## Arhgef7 (Rho guanine nucleotide exchange factor 7 isoform X7), Mesocricetus auratus [A0A1U8C6M1]

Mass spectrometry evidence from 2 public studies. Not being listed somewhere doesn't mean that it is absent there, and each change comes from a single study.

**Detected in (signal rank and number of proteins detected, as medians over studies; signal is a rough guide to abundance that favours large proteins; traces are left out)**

• BHK-21 cells — no. 1900 of 7000 (1 study)
• inferior colliculus — no. 2100 of 5000 (1 study)

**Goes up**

• hamster BHK-21 fibroblast cells; 4 °C cold exposure vs 37 °C: 1.3× (n=4)